FYN (Tyrosine-protein kinase Fyn) in Bos taurus

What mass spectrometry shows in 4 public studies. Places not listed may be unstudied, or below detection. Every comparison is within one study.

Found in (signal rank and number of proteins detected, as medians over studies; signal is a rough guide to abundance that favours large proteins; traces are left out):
- arcuate nucleus | #1200 of 4300 (1 study)
- myoblasts | #2700 of 4800 (1 study)

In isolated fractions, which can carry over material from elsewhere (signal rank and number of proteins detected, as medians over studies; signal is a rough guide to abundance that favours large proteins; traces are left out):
- uterine fluid, extracellular vesicles | #330 of 1200 (1 study)

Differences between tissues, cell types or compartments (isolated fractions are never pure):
- outer cortex region 1 vs outer cortex region 2 — insoluble fraction of lens cortex fiber cells from bovine lenses — 2.1x higher (n=4)